# Sus scrofa PITPNM2, phosphatidylinositol transfer protein, membrane-associated 2 [ENSSSCP00000010443]

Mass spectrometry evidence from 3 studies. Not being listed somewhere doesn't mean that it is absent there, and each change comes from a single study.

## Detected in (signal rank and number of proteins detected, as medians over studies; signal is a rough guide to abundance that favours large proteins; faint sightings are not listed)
• caudate nucleus  rank 1600 of 5100 (1 study)
• right ventricle  rank 1800 of 5000 (1 study)
• cerebral cortex  rank 2000 of 4600 (1 study)
• left ventricle  rank 2100 of 5000 (1 study)
• right atrium  rank 2400 of 5200 (1 study)
• pituitary gland  rank 2800 of 6400 (1 study)
• left atrium  rank 2600 of 5200 (1 study)